Glutamine-rich 1 (Qrich1) in Rattus norvegicus [A0A0G2JX16]

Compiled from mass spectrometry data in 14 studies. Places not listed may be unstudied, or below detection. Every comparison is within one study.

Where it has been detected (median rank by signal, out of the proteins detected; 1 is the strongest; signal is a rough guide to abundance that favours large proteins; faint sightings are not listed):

  heart primordium	rank 2100 of 7200 (1 study)
  thymus	rank 1600 of 3800 (1 study)
  primitive heart tube	rank 2600 of 7100 (1 study)
  ovary	rank 1500 of 2400 (1 study)
  spermatocytes	rank 2100 of 4300 (1 study)
  R28 cells	rank 2100 of 4200 (1 study)
  spermatids	rank 2300 of 4200 (1 study)
  INS-1E cells	rank 3700 of 10000 (1 study)
  PC12 cells	rank 2300 of 3900 (1 study)
  cultured neuronal cells	rank 3000 of 6300 (1 study)
  neurointermediate lobe of pituitary	rank 3800 of 7400 (2 studies, 3400 to 4200)
  NR8383 cells	rank 3600 of 6000 (1 study)
  frontal cortex	rank 4100 of 6700 (1 study)

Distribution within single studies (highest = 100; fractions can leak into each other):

  fractions of INS-1E cells: cytoplasm 100, whole 64, membranes 18, nucleus 12

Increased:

  membrane-enriched fraction of rat L6 myoblast cell line differentiated into myotubes | 3 days of differentiation vs undifferentiated myoblasts | 1.5× (n=3)
  membrane-enriched fraction of rat L6 myoblast cell line differentiated into myotubes | 7-day myotubes vs undifferentiated myoblasts | 1.6× (n=3)

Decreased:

  angiotumoroids of primary rat breast tumor cells co-cultured with adipose-derived microvascular fragments in low-attachment culture vs spheroids of rat adipose-derived microvascular fragments grown in low-attachment culture | angiotumoroid (tumor cells plus microvascular fragments) vs microvascular fragment spheroid | 1.6× (n=4)

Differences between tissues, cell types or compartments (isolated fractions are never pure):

  Rattus norvegicus INS-1E cells | membrane fraction vs total lysate | 4.4× lower (n=3)
  Rattus norvegicus INS-1E cells | nucleus vs total lysate | 5.3× lower (n=3)